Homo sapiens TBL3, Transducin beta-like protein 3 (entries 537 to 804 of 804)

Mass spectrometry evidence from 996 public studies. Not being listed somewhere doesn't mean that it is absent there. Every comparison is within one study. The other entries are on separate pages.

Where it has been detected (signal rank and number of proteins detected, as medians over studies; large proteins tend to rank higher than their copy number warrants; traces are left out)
- patient-derived tumoroids | no. 3400 of 6600 (1 study)
- bone marrow plasma cells | no. 3200 of 5900 (1 study)
- MKL-1 cells (Homo sapiens with Merkel cell polyomavirus) | no. 2600 of 3900 (1 study)
- osteoblasts | no. 3500 of 7100 (1 study)
- adrenal gland | no. 3500 of 6900 (2 studies, 2500 to 4400)
- gingival fibroblasts (Homo sapiens with Human alphaherpesvirus 1) | no. 3000 of 5200 (1 study)
- myotubes | no. 2900 of 4800 (1 study)
- cardiac organoids | no. 3400 of 6600 (1 study)
- BeWo b30 cells | no. 2700 of 4000 (1 study)
- cortical organoids | no. 3400 of 6100 (1 study)
- skin | no. 3000 of 4700 (1 study)
- tonsil | no. 3100 of 5000 (1 study)
- dermal lymphatic endothelial cells | no. 3000 of 4600 (1 study)
- colorectal adenoma | no. 3100 of 5200 (2 studies, 2600 to 3600)
- exocrine pancreas parenchyma | no. 3300 of 5900 (1 study)
- telencephalic organoids | no. 3400 of 5900 (1 study)
- pleura | no. 3300 of 5500 (1 study)
- pelvis | no. 3300 of 5400 (1 study)
- oral squamous cell carcinoma | no. 3000 of 4600 (1 study)
- temporal cortex | no. 2900 of 4300 (1 study)
- HFFF-TERT fibroblasts (Homo sapiens with human cytomegalovirus) | no. 3500 of 5800 (1 study)
- liver | no. 3400 of 5300 (5 studies, 2500 to 4400)
- dentate gyrus | no. 3300 of 4900 (1 study)
- monocyte-derived macrophages | no. 3600 of 5800 (4 studies, 2300 to 3900)
- esophagus | no. 3700 of 5900 (2 studies, 3400 to 4000)
- microglia | no. 4100 of 7200 (1 study)
- iPSC-derived retinal pigment epithelium | no. 4200 of 7600 (1 study)
- bone marrow mesenchymal stromal cells | no. 3400 of 4800 (2 studies, 2700 to 4000)
- double-positive cells | no. 3700 of 5800 (1 study)
- tumor | no. 3900 of 6200 (1 study)
- breast | no. 4000 of 6600 (2 studies, 3000 to 5000)
- thoracic aorta | no. 4100 of 6800 (1 study)
- vertebra bone marrow | no. 3700 of 5400 (1 study)
- neurons | no. 3800 of 5800 (1 study)
- pancreatic stroma | no. 3700 of 5300 (1 study)
- KM12C cells | no. 4300 of 6800 (1 study)
- KM12SM cells | no. 4300 of 6700 (1 study)
- colon goblet cells | no. 4500 of 6800 (1 study)
- 2-cell embryo | no. 4200 of 6100 (1 study)
- mammary xenograft tumor (Homo sapiens with Mus musculus) | no. 5100 of 8100 (1 study)

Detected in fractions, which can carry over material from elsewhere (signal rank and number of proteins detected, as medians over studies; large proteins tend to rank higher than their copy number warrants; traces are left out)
- HEK293 cells, chromatin | no. 92 of 4500 (1 study)
- HCT116 cells, nucleoli | no. 64 of 970 (1 study)
- RPE1 cells, chromatin | no. 190 of 4600 (1 study)
- HCT116 cells, nucleus | no. 170 of 3100 (4 studies, 140 to 490)
- HEK293 cells, Sarkosyl-soluble fraction | no. 250 of 3300 (1 study)
- KBM-7 cells, chromatin | no. 280 of 3200 (1 study)
- foreskin fibroblasts, nucleus | no. 370 of 4500 (1 study)
- iPSC-derived cardiac fibroblast matrix, decellularized extracellular matrix | no. 470 of 5700 (1 study)
- H1299 cells, nuclear inclusions | no. 360 of 3300 (1 study)
- K562 cells, lysosomal insoluble fraction | no. 370 of 3600 (1 study)
- HEK293F cells, nucleus | no. 480 of 5100 (1 study)
- U2OS cells, chromatin | no. 430 of 3600 (2 studies, 160 to 700)
- Huh7 cells, nucleus | no. 490 of 4200 (1 study)
- U2OS cells, nucleus | no. 500 of 3100 (1 study)
- NCI-H358 tumoroids, extracellular matrix extract | no. 460 of 2500 (1 study)
- kidney organoids, extracellular matrix | no. 610 of 3500 (1 study)
- IMR-90 cells, insoluble fraction | no. 920 of 7300 (1 study)
- PNT2 cells, membranes | no. 600 of 3000 (1 study)
- REH cells, nucleus | no. 410 of 1400 (1 study)
- naive pluripotent stem cells, chromatin | no. 850 of 5600 (1 study)
- fibroblasts, nucleus (Homo sapiens with Murine respirovirus) | no. 940 of 6600 (1 study)
- fibroblasts, nucleus | no. 950 of 6600 (1 study)
- HAP1 cells, nucleus | no. 580 of 2400 (1 study)
- SK-BR-3 cells, membranes | no. 580 of 2500 (1 study)
- HEK293 cells, nucleoplasm | no. 740 of 3700 (2 studies, 730 to 740)
- SU-DHL-5 cells, chromatin | no. 750 of 3400 (1 study)
- MDA-MB-231 cells, nucleus | no. 880 of 4600 (1 study)
- HCT116 cells, membranes | no. 650 of 2400 (1 study)
- RPMI 8226 cells, cell surface | no. 780 of 3400 (1 study)
- HEK293T cells, microsomes | no. 1100 of 6400 (1 study)
- ARH-77 cells, cell surface | no. 730 of 2500 (1 study)
- PC-3 cells, extracellular vesicles | no. 870 of 3600 (1 study)
- LNCaP cells, extracellular vesicles | no. 900 of 3800 (1 study)
- AMO-1 cells, cell surface | no. 880 of 3300 (1 study)
- BEAS-2B cells, nucleus | no. 930 of 3600 (1 study)
- NCI-H358 cells in decellularized lung scaffold, extracellular matrix extract (Homo sapiens with Rattus norvegicus) | no. 880 of 3000 (1 study)
- HEK293T cells, REEP5-positive ER membrane vesicles | no. 980 of 3700 (1 study)
- LAPC-4 cells, extracellular vesicles | no. 1200 of 5600 (1 study)
- K562 cells, lysosomes | no. 1100 of 3700 (1 study)
- K562 cells, NP-40-soluble fraction | no. 1500 of 5400 (1 study)

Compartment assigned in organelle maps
- nucleus | U2OS cells, NCI-H1975 cells, NCI-H2009 cells, NCI-H727 cells, Flp-In 293 cells, liver, SGBS adipocytes, SGBS preadipocytes, iNeurons, CFBE41o- cells
- nucleolus | HEK293 cells, THP-1 cells, HCT116 cells

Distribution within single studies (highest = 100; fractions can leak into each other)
- biliary tract cancer cell lines 100, pleura cancer cell lines 84, thyroid cancer cells 75, soft tissue cancer cell lines 73, down to autonomic ganglia cancer cell lines 39
- HCC2157 cells 100, HCC1599 cells 75, MDA-MB-468 cells 63, MDA-MB-231 cells 61, down to HCC1937 cells 43
- induced pluripotent stem cells 100, embryoid bodies 79, foreskin fibroblasts 56
- HL-60 cells 100, HEL92.1.7 cells 69, SIG-M5 cells 67, ME-1 cells 67, down to MM1 cells 25
- A375 cells 100, G-361 cells 67, SK-MEL-3 cells 61, RPMI-7951 cells 59, down to SK-MEL-1 cells 47
- KYSE-270 cells 100, SU.86.86 cells 71, COR-L24 cells 20, TT cells 18
- embryonic stem cells 100, 2102Ep cells 70, foreskin fibroblasts 16
- induced pluripotent stem cells 100, iPSC-derived endothelial cells 27, HUVEC 22
- HCT116 cells 100, HEK293T cells 71, U2OS cells 58, RPE1 cells 39
- HLE cells 100, HLF cells 95, HepG2 cells 83, PLC/PRF/5 cells 69, down to Huh7 cells 38
- HLE cells 100, HLF cells 95, HepG2 cells 83, PH5CM-LTb1 cells 82, down to Huh7 cells 38
- NIH:OVCAR-3 cells 100, ES-2 cells 83, A2780 cells 71, IGROV1 cells 70, down to KURAMOCHI cells 30
- fractions of neural stem cells: nucleus 100, cytosol 23, whole 19
- fractions of MDA-MB-231 cells: small extracellular vesicles 100, large extracellular vesicles 55, blebbisomes 52, motile vesicles 38

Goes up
- primary B cells isolated from human peripheral blood and cultured | EBV infection (2 days) vs uninfected | 1.9-fold (n=3)
- primary B cells isolated from human peripheral blood and cultured | EBV infection (4 days) vs uninfected | 1.7-fold (n=3)
- primary B cells isolated from human peripheral blood and cultured | EBV infection (7 days) vs uninfected | 1.4-fold (n=3)
- surgically resected breast tissue from patients with triple-negative breast cancer | triple-negative breast tumor vs matched adjacent non-tumor tissue | 1.5-fold (n=9)
- human Caco-2 cells | TNFa-mix vs untreated | 1.8-fold (n=6)
- primary chronic lymphocytic leukemia B cells from peripheral blood of patients, cultured ex vivo | 48 h after BCR stimulation vs before stimulation | 1.6-fold (n=6)
- primary chronic lymphocytic leukemia B cells from peripheral blood of patients, cultured ex vivo | 96 h after BCR stimulation vs before stimulation | 1.8-fold (n=6)
- colon tissue from colorectal cancer patients | colorectal cancer tumor vs adjacent normal tissue | 3.2-fold (n=45)
- laser-microdissected epithelial cells from human fallopian tube lesions and high-grade serous carcinoma | invasive carcinoma vs FOXJ1-negative epithelium | 1.8-fold (n=6)
- human HEK293T cells | MG132 vs DMSO in cysteine-free medium | 1.6-fold (n=4)
- human HEK293T cells | MLN4924 vs DMSO in cysteine-free medium | 1.6-fold (n=4)
- human HFF-1 foreskin fibroblasts | HCMV infection (72 h) vs mock, in wild-type cells | 1.7-fold (n=4)
- human HFF-1 foreskin fibroblasts | HCMV infection (72 h) vs mock, in ZAP knockout cells | 1.8-fold (n=4)
- polysomes isolated from human Huh7 cells | poliovirus (4 h) vs mock | 3.9-fold (n=3)
- human induced pluripotent stem cells 201B7 vs human dermal fibroblasts HDF1388 in culture | iPSC 201B7 vs parental dermal fibroblasts | 2.4-fold (n=3)
- human K029A melanoma cells | chronic BRAF-inhibitor resistant vs parental, both DMSO-treated | 1.4-fold (n=3)
- liver tissue from patients with hepatocellular carcinoma | hepatocellular carcinoma tumor vs adjacent non-tumor tissue | 1.7-fold (n=124)
- formalin-fixed paraffin-embedded liver tissue from patients with hepatocellular carcinoma | lymphocyte-rich hepatocellular carcinoma vs adjacent normal tissue | 3.2-fold (n=13)
- IL-2 expanded human MAIT cells isolated from blood and cultured | stimulation (anti-CD3/CD28, IL-12, IL-18, 18 h) vs IL-2 only | 1.7-fold (n=4)
- human primary myoblasts from quadriceps muscle | Zika virus Pf13 (48 h) vs mock-infected | quantified only in Pf13 48 h (n=3)
- human PANC-1 pancreatic cancer cells | PRLX-93936 (500 nM, 10 h) vs DMSO | 1.5-fold (n=3)
- laser-microdissected cells from formalin-fixed prostate tissue of a patient with signet ring cell carcinoma | signet ring carcinoma cells vs non-cancerous epithelial cells | 1.8-fold (n=3)
- human induced pluripotent stem cell-derived retinal pigment epithelium monolayers | 48 h after enzymatic dissociation vs undissociated monolayer | 1.5-fold (n=3)
- in vitro differentiated human SGBS adipocytes | rosiglitazone vs DMSO (8 days) | 1.8-fold (n=3)
- in vitro differentiated human SGBS adipocytes | 10 µM TBBPS vs DMSO (8 days) | 1.7-fold (n=4)
- in vitro differentiated human SGBS adipocytes | 10 µM TCBPS vs DMSO (8 days) | 1.6-fold (n=4)
- human SK-MEL-28 melanoma cells | imidazo-pyrazole 3e (72 h) vs DMSO (72 h) | 2-fold (n=2)
- human THP-1 cells | Semliki Forest virus infection vs mock | 1.5-fold (n=4)
- PMA-differentiated human THP-1 macrophages | MVA infection (12 h) vs mock-infected (12 h) | 1.4-fold (n=2)
- PMA-differentiated human THP-1 macrophages | MVA infection with cytosine arabinoside (12 h) vs mock-infected (12 h) | 1.3-fold (n=2)
- human UM-Chor1 chordoma cells expressing Cas9 | TBXT-inhibiting DARPin D4 vs control DARPin E3_5, both with non-targeting sgRNA | 1.6-fold (n=3)
- human WaGa Merkel cell carcinoma cells | TA shRNA knockdown vs wild type (10 days) | 1.6-fold (n=3)

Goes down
- human 22Rv1 prostate cancer cells vs human RWPE-1 benign prostate epithelial cells | 22Rv1 prostate cancer cells vs benign RWPE-1 cells, both in MEM | 1.8-fold (n=3)
- human ASC/TERT1 adipose-derived mesenchymal stem cells carrying an empty vector | osteogenic induction for 14 days vs growth medium (day 0), mock control cells | 1.5-fold (n=3)
- chromatin fraction of human BLaER1 cells | 24 h after induction vs uninduced, both DMSO vehicle | 2.2-fold (n=3)
- brain organoids derived from human induced pluripotent stem cells | prototypic OROV BeAn infection vs mock | 1.8-fold (n=3)
- human BT-549 breast cancer cells vs human MCF-10A breast epithelial cells | BT-549 triple-negative breast cancer cells vs non-tumorigenic MCF-10A cells | 2.2-fold (n=9)
- engineered cardiac microtissues from human embryonic stem cell-derived cardiomyocytes and fibroblasts | hESC-macrophage engraftment vs no macrophages, day 3 | 1.7-fold (n=7)
- human cerebral organoids derived from stem cells | day 25 vs day 0 of differentiation | 1.6-fold (n=4)
- human cerebral organoids derived from stem cells | day 43 vs day 0 of differentiation | 2-fold (n=4)
- human cerebral organoids derived from stem cells | day 70 vs day 0 of differentiation | 2.1-fold (n=4)
- human cerebral organoids derived from stem cells | day 120 vs day 0 of differentiation | 2.2-fold (n=4)
- primary human coronary artery endothelial cells cultured for 7 days | 1% O2 vs 20% O2 for 7 days | 1.6-fold (n=5)
- 10-week cortical organoids differentiated from human induced pluripotent stem cells vs human induced pluripotent stem cells (UCLiOO017-A-1 line) | cortical organoids (IDMA medium) vs undifferentiated iPSCs | 6.6-fold (n=3)
- 10-week cortical organoids differentiated from human induced pluripotent stem cells vs human induced pluripotent stem cells (UCLiOO017-A-1 line) | cortical organoids (BrainPhys medium) vs undifferentiated iPSCs | 5.4-fold (n=3)
- cultured human cells | STM METTL3 inhibitor vs DMSO | 1.3-fold (n=4)
- normal human dermal fibroblasts cultured in vitro | conversion into adipocyte-like cells vs non-converted fibroblasts | 3-fold (n=6)
- human neural stem cells differentiated in culture for 14 days vs human neural stem cells in culture | 14 days of differentiation (PBS) vs undifferentiated | 1.8-fold (n=3)
- human EW-1 Ewing sarcoma cells with doxycycline-inducible EWSR1-FLI1 shRNA | doxycycline-induced EWSR1-FLI1 knockdown vs untreated | 1.6-fold (n=3)
- human EW-7 Ewing sarcoma cells with doxycycline-inducible EWSR1-FLI1 shRNA | doxycycline-induced EWSR1-FLI1 knockdown vs untreated | 1.6-fold (n=3)
- human GSC456 glioblastoma stem cells | YRDC knockdown vs control knockdown, both in high threonine medium | 1.3-fold (n=4)
- human HEK293T cells | chronic heat stress 39 °C for 4 days vs 37 °C, Hsp90α knockout | 2-fold (n=3)
- human HEK293T cells | chronic heat stress 39 °C for 4 days vs 37 °C, Hsp90β knockout | 1.8-fold (n=3)
- human induced pluripotent stem cells undergoing hepatogenic differentiation | day 12 of hepatogenic differentiation vs day 0 undifferentiated | 5.5-fold (n=4)
- human HL-60 clone 15 cells | sodium butyrate (0.5 mM, 5 days) vs undifferentiated | 1.5-fold (n=4)
- human HL-60 clone 15 cells | sodium butyrate plus IL-5 (5 days) vs undifferentiated | 1.5-fold (n=4)
- human hTERT RPE-1 retinal pigment epithelial cells | ionizing radiation-induced senescence vs proliferating cells | 2.1-fold (n=4)
- human imBMEP-A immortalized bone marrow erythroid progenitor cells | day 7 vs day 0 of differentiation | 3.1-fold (n=8)
- proliferative early-passage human IMR90 lung fibroblasts | DMAG-17 (3 days) vs untreated | 1.9-fold (n=3)
- induced hepatocytes differentiated from human iPSCs in culture vs human induced pluripotent stem cells | induced hepatocytes vs iPSCs, both control | 2.2-fold (n=5)
- human hiPSC-derived Ngn2-induced neurons vs human hiPSCs | Ngn2-induced neurons (18 days) vs hiPSCs | 3.5-fold (n=2)
- H9 human embryonic stem cells differentiating into induced neurons by NGN2 induction | day 1 vs day 0 of neuronal differentiation | 1.6-fold (n=2)
- H9 human embryonic stem cells differentiating into induced neurons by NGN2 induction | day 2 vs day 0 of neuronal differentiation | 1.8-fold (n=2)
- H9 human embryonic stem cells differentiating into induced neurons by NGN2 induction | day 4 vs day 0 of neuronal differentiation | 2.1-fold (n=2)
- H9 human embryonic stem cells differentiating into induced neurons by NGN2 induction | day 6 vs day 0 of neuronal differentiation | 2.6-fold (n=2); this study has 3 more such comparisons
- human iPSC-derived NGN2-induced glial-free excitatory neurons (igNeurons) differentiated from iPSCs | 9 days of differentiation vs undifferentiated iPSCs | 2.9-fold (n=3)
- human iPSC-derived cells carrying doxycycline-inducible NGN2, cultured feeder-free | day 7 of neuronal induction vs undifferentiated iPSCs | 2.4-fold (n=3)
- human iPSC-derived cells carrying doxycycline-inducible NGN2, cultured feeder-free | day 14 of neuronal induction vs undifferentiated iPSCs | 2.1-fold (n=3)
- human iPSC-derived cardiomyocytes | day 60 vs day 5 of maturation, wild type | 3.6-fold (n=3)
- human iPSC-derived cardiomyocytes | day 60 vs day 5 of maturation, cTnC D65A mutant | 1.7-fold (n=3)
- human iPSC-derived endothelial cells vs human induced pluripotent stem cells | iPSC-derived endothelial cells (day 21) vs undifferentiated iPSCs | 3.1-fold (n=3)
- human induced pluripotent stem cells differentiated into keratinocytes in culture | day 17 of differentiation vs day 0 | 3-fold (n=5)
- human KOLF2.1J iPSCs differentiated into neurons in culture | day 7 of neuronal differentiation vs undifferentiated iPSCs | 1.9-fold (n=5)
- human KOLF2.1J iPSCs differentiated into neurons in culture | day 10 of neuronal differentiation vs undifferentiated iPSCs | 3.2-fold (n=5)
- human KOLF2.1J iPSCs differentiated into neurons in culture | day 14 of neuronal differentiation vs undifferentiated iPSCs | 3.5-fold (n=5)
- human KOLF2.1J iPSCs differentiated into neurons in culture | day 21 of neuronal differentiation vs undifferentiated iPSCs | 3.7-fold (n=5)
- human KOLF2.1J iPSCs differentiated into neurons in culture | day 28 of neuronal differentiation vs undifferentiated iPSCs | 4.7-fold (n=5)
- human Ff-I01 iPSCs differentiated into hepatocyte-like cells in 2D culture | day 4 of differentiation vs day 0 iPSCs | 1.5-fold (n=2)
- human Ff-I01 iPSCs differentiated into hepatocyte-like cells in 2D culture | day 9 of differentiation vs day 0 iPSCs | 1.5-fold (n=3)
- human Ff-I01 iPSCs differentiated into hepatocyte-like cells in 2D culture | day 11 of differentiation vs day 0 iPSCs | 1.6-fold (n=3)
- human Ff-I01 iPSCs differentiated into hepatocyte-like cells in 2D culture | day 13 of differentiation vs day 0 iPSCs | 2-fold (n=3); this study has 2 more such comparisons
- human jejunal enteroids derived from adult stem cells | basal-out suspension culture vs Matrigel culture, both in differentiation medium for 6 days | 1.6-fold (n=4)
- human jejunal enteroids derived from adult stem cells | apical-out suspension culture vs Matrigel culture, both in differentiation medium for 6 days | 3.4-fold (n=4)
- human K562 cells with SNORD127 gene inactivated | PMA vs untreated, in SNORD127-inactivated cells | 1.5-fold (n=3)
- lysosomes isolated by Lyso-IP from human K562 CRISPRi cells (total lysosomal extract) | MYLIP knockdown vs non-targeting control | 1.4-fold (n=3)
- lysosomes isolated by Lyso-IP from human K562 CRISPRi cells (total lysosomal extract) | ATP6V1E1 knockdown vs non-targeting control | 2.2-fold (n=3)
- fresh-frozen tumour tissue from patients with liver or bile duct cancers | hepatocellular carcinoma vs intrahepatic cholangiocarcinoma on normal liver | 6.4-fold (n=6)
- human LNCaP prostate cancer cells grown as 3D organoids in matrix | apalutamide-resistant vs parental | 1.6-fold (n=4)
- human LNCaP cells grown in charcoal-stripped serum medium | 10 nM R1881 vs ethanol vehicle | 1.8-fold (n=3)
- human LUHMES cells differentiated towards neurons in culture | day 15 of differentiation vs day 0, wild type | 3.4-fold (n=3)
- human MCF10A cells | TGF-β1 (10 days) vs untreated | 1.4-fold (n=2)
- human MDA-MB-231 breast cancer cells | palbociclib (7 days) vs DMSO, in serum-containing medium | 2.2-fold (n=2)
- human MDA-MB-231 breast cancer cells | palbociclib (7 days) vs DMSO, serum-free medium for the last 24 h | 1.9-fold (n=3)
- human MDA-MB-231 breast cancer cells vs human MCF-10A breast epithelial cells | MDA-MB-231 triple-negative breast cancer cells vs non-tumorigenic MCF-10A cells | 1.7-fold (n=9)
- human MDA-MB-231 breast cancer cells | wild-type CXCR4 overexpression vs control | 2.6-fold (n=3)
- human MHH-ES-1 Ewing sarcoma cells with doxycycline-inducible EWSR1-FLI1 shRNA | doxycycline-induced EWSR1-FLI1 knockdown vs untreated | 1.9-fold (n=3)
- human MO3.13 oligodendroglial cell line | PMA (96 h) vs untreated | 1.5-fold (n=3)
- primary human myotubes differentiated in culture from skeletal muscle myoblasts in serum-free medium | day 10 vs day 1 of differentiation, with IGF1 | 1.7-fold (n=4)
- 3D neural stem cell spheroids derived from human SBAD2 iPSCs by neural induction vs human SBAD2 induced pluripotent stem cells | day 21 neural stem cells vs day 0 iPSCs | 3.4-fold (n=5)
- human PaTu-8902 pancreatic cancer cells | 500 nM brequinar (7 days) vs DMSO | 1.3-fold (n=3)
- human PaTu-8902 pancreatic cancer cells | 5 uM brequinar (7 days) vs DMSO | 2.2-fold (n=3)
- human RD embryonal rhabdomyosarcoma cells | STAU1 knockdown vs control | 1.5-fold (n=3)
- human ReNcell neural stem cells differentiated into neurons | day 3 vs day 0 of neuronal induction, 2D culture | 1.7-fold (n=2)
- human ReNcell neural stem cells differentiated into neurons | day 8 vs day 0 of neuronal induction, 2D culture | 2.5-fold (n=2)
- human ReNcell neural stem cells differentiated into neurons | day 18 vs day 0 of neuronal induction, 2D culture | 2.1-fold (n=2)
- human ReNcell neural stem cells differentiated into neurons | day 3 vs day 0 of neuronal induction, 3D culture | 1.6-fold (n=2)
- human RPE1 cells arrested in G1 with palbociclib | palbociclib 6 days vs 2 days | 1.4-fold (n=3)
- human SH-SY5Y neuroblastoma cells | retinoic acid (7 days) vs vehicle | 1.9-fold (n=3)
- human SH-SY5Y neuroblastoma cells | differentiated vs undifferentiated, wild type | 2.1-fold (n=3)
- human SH-SY5Y neuroblastoma cells | retinoic acid in 3% FBS for 6 days vs undifferentiated | 1.8-fold (n=3)
- human SH-SY5Y neuroblastoma cells | retinoic acid then retinoic acid plus TPA in 3% FBS for 6 days vs undifferentiated | 1.7-fold (n=3)
- human SKOV3-IP1 ovarian cancer cells | 500 nM decitabine vs untreated | 1.5-fold (n=3)
- human pluripotent stem cells differentiating into cerebral organoids | 8 days vs 0 min of differentiation | 1.3-fold (n=4)
- PMA-differentiated human THP-1 macrophages vs human THP-1 cells | PMA-differentiated M0 macrophages vs undifferentiated THP-1 monocytes | 1.7-fold (n=3)
- human U251 glioblastoma cells under continuous temozolomide treatment | temozolomide for 6 days vs untreated | 1.7-fold (n=5)

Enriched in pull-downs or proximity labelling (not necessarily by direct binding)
- streptavidin pull-downs of biotinylated proteins from fixed human cultured cells | 45S rRNA FISH+ labeling vs control | 3.2-fold (n=3)
- tagged-bait pull-downs from human Flp-In T-REx 293 cells | ADAR1 p110 wild-type bait vs GFP control bait, no interferon | quantified only in p110 WT untreated (n=3)
- tagged-bait pull-downs from human Flp-In T-REx 293 cells | ADAR1 p150 wild-type bait vs GFP control bait, no interferon | quantified only in p150 WT untreated (n=2)
- tagged-bait pull-downs from human Flp-In T-REx 293 cells | ADAR1 p110 wild-type bait vs GFP control bait, interferon treated | quantified only in p110 WT IFN (n=3)
- tagged-bait pull-downs from human Flp-In T-REx 293 cells | ADAR1 p150 wild-type bait vs GFP control bait, interferon treated | quantified only in p150 WT IFN (n=3)
- anti-HA pull-downs from formaldehyde-crosslinked human HAP1 cells | SRBD1-HA pull-down vs parental cells without HA tag | 2.8-fold (n=4)
- anti-RNA polymerase I (RP4194) immunoprecipitates from nucleoli of human HCT116 cells | RNA pol I (RP4194) immunoprecipitation vs normal IgG control | quantified only in Pol I IP (n=4)
- streptavidin pull-downs of biotinylated nuclear proteins from human HCT116 cells | RBM42-APEX2 pull-down vs parental control without APEX2, both etoposide-treated | 2.5-fold (n=3)
- anti-IGF2BP3 or control IgG immunoprecipitates from human HCT116 cells | anti-IGF2BP3 pull-down vs control IgG, tunicamycin | 18-fold (n=3)
- anti-IGF2BP3 or control IgG immunoprecipitates from human HCT116 cells | anti-IGF2BP3 pull-down with RNase wash vs control IgG, DMSO vehicle | 28-fold (n=3)
- anti-GFP pull-downs from human HCT116 cells | UTP4-GFP pull-down vs control | 8.1-fold (n=3)
- anti-GFP pull-downs from human HCT116 cells | RPS3A-GFP pull-down vs untagged control | 3.1-fold (n=3)
- anti-GFP pull-downs from human HCT116 cells | TSR1-GFP pull-down vs untagged control | 2.1-fold (n=3)
- anti-GFP pull-downs from human HCT116 cells | PES1-GFP pull-down vs untagged control | 2.9-fold (n=5)
- streptavidin pull-downs from human HCT116 cells | RPN11-tag pull-down vs untagged wild-type control, both crosslinked | 3-fold (n=2)
- StrepTactin pull-downs from human HEK293 Flp-In T-REx cells | G73,74A FUBI-eS30-StHA pull-down vs HASt-GFP pull-down | quantified only in G73,74A mutant (n=3)
- Halo-tag affinity purifications from transiently transfected human 293T cells | Halo-SAP25 1-200 pull-down vs Halo alone | quantified only in SAP25 1-200 (n=2)
- Halo-tag affinity purifications from transiently transfected human 293T cells | Halo-SAP25 del110-119 pull-down vs Halo alone | quantified only in SAP25 del110-119 (n=3)
- Halo-tag affinity purifications from transiently transfected human 293T cells | Halo-SAP25 del21-40 pull-down vs Halo alone | quantified only in SAP25 del21-40 (n=3)
- anti-FLAG pull-downs from human HEK293T cells | 3xFLAG-RRP1B pull-down vs empty FLAG vector, with non-targeting siRNA | quantified only in RRP1B siCTRL (n=3)
- anti-FLAG pull-downs from human HEK293T cells | wild-type 3xFLAG-RPAP3 pull-down vs empty FLAG vector | quantified only in RPAP3 WT (n=3)
- anti-GFP chromatin pull-downs from human HEK293T cells with doxycycline-induced GFP-tagged protein | ZBTB11-GFP pull-down vs GFP alone | quantified only in ZBTB11-GFP (n=2)
- anti-GFP chromatin pull-downs from human HEK293T cells with doxycycline-induced GFP-tagged protein | ZBTB7A-GFP pull-down vs GFP alone | quantified only in ZBTB7A-GFP (n=2)
- streptavidin pull-downs of biotinylated proteins from human HEK-293T cells expressing BioID2 | BioID2-MAP4K4 (N-terminal fusion) pull-down vs BioID2 alone | quantified only in N-term MAP4K4 (n=3)
- anti-GFP pull-downs from human HEK293T cells expressing EGFP-RBM10 vs anti-GFP pull-downs from human HEK293T cells expressing EGFP | EGFP-RBM10 pull-down vs EGFP alone, both untreated | 10-fold (n=3)
- anti-FLAG pull-downs from human HEK293T cells transfected with N-terminal Strep-Flag-tagged constructs | CEP70 CC1-2 fragment pull-down vs RAF1 control pull-down | 6-fold (n=6)
- anti-dsRNA antibody pull-downs from human HEK293T cell lysate | K1 anti-dsRNA antibody pull-down vs control | 4.1-fold (n=4)
- anti-dsRNA antibody pull-downs from RNase T1-treated human HEK293T cell lysate | K1 anti-dsRNA antibody pull-down vs control, after RNase T1 treatment | quantified only in K1 antibody (n=4)
- Strep-Tactin pull-downs from human HEK293T cells | AKAP2 pull-down vs empty vector pull-down | 2.1-fold (n=3)
- anti-GFP pull-downs from human K562 cells | GFP-USP7 pull-down vs GFP alone | 3.9-fold (n=3)
- human Group 3 medulloblastoma cells | NDP52 IP vs control IP, both irradiated | 2.5-fold (n=3)
- streptavidin pull-downs from human U2OS Flp-In T-REx cells expressing TurboID fusions, induced with tetracycline for 24 h | TurboID-TAp53β pull-down vs TurboID alone | 2.9-fold (n=3)

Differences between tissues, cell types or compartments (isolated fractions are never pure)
- Homo sapiens | embryonal carcinoma cells vs foreskin fibroblasts | 4.8-fold higher (n=3)
- Homo sapiens | blood outgrowth endothelial cells vs umbilical vein endothelial cells, both untreated | 1.7-fold lower (n=3)
- Homo sapiens CD4+ T cells | nucleus vs cytosol, resting cells | 8.3-fold higher (n=3)
- cortical brain tissue of healthy adult humans | isolated cerebral vessels vs bulk cortical tissue | quantified only in Isolated vessels (n=4)
- Homo sapiens cultured cells | nucleus vs cytoplasm in mock-infected cells | 100-fold higher (n=4)
- Homo sapiens | embryonic stem cells vs foreskin fibroblasts | 6.5-fold higher (n=3)
- laser-microdissected epithelial cells from human fallopian tube lesions and high-grade serous carcinoma | FOXJ1-positive vs FOXJ1-negative epithelium | 1.9-fold lower (n=25)
- Homo sapiens | fibroblasts vs iPSCs | 1.8-fold lower (n=3)
- Homo sapiens | foreskin fibroblasts vs H9 embryonic stem cells | 1.3-fold lower (n=3)
- Homo sapiens | foreskin fibroblasts vs HS980 embryonic stem cells | 1.5-fold lower (n=3)
- Homo sapiens foreskin fibroblasts | nuclear vs cytoplasmic fraction, mock-infected | 47-fold higher (n=3)
- Homo sapiens | HCT116 vs HCT15 cells, both with BSA vehicle | 1.8-fold higher (n=6)
- Homo sapiens HEK293F cells | nuclear fraction vs cytoplasmic fraction | 10-fold higher (n=4)
- Homo sapiens | HLE cells vs PH5CH hepatocytes | 1.7-fold higher (n=3)
- Homo sapiens | Huh-7 Lunet hepatoma cells vs HEK293 cells | quantified only in HEK293 (n=4)
- Homo sapiens | HUVECs vs iPSCs | 3.5-fold lower (n=3)
- Homo sapiens | KURAMOCHI vs OVSAHO cells | 1.8-fold lower (n=6)
- Homo sapiens | KURAMOCHI vs NIHOVCAR3 cells | 3.4-fold lower (n=6)
- sorted cells of the IDH1-mutant astrocytoma-derived line LGG275 after growth factor withdrawal | CD44-negative GLAST-negative oligodendrocyte-like cells vs CD44-positive GLAST-positive astrocyte-like cells | 1.6-fold higher (n=3)
- Homo sapiens | MCF-7 vs HEK293 cells | 1.6-fold lower (n=3)
- extracellular vesicles from human MDA-MB-231 breast cancer cells | MoVes vs small EVs | 2.3-fold lower (n=3)
- human neural stem cells | nucleus vs whole cell input | 5.2-fold higher (n=4)
- human neural stem cells | nucleus vs cytosol | 4.2-fold higher (n=4)
- human SW620 colorectal cancer cells | small membrane-bound remnants vs cell lysate | quantified only in SW620 lysate (n=3)

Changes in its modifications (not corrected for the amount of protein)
- S257 phosphorylation (Q12788): human cardiac myocytes (HCM) in culture | 10% serum (10 min) vs untreated | 1.6-fold lower (n=4)